Title: NXF1 (Nuclear RNA export factor 1), Chlorocebus sabaeus [A0A0D9R335]

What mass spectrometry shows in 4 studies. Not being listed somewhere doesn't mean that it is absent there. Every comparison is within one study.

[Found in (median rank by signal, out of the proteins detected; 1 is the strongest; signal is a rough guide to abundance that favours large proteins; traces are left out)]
- COS-7 cells | no. 2100 of 7900 (1 study)
- Vero E6 cells | no. 1700 of 5100 (2 studies, 780 to 2700)
- Vero E6 cells (Chlorocebus sabaeus with Severe acute respiratory syndrome coronavirus 2) | no. 1600 of 4400 (3 studies, 1100 to 2400)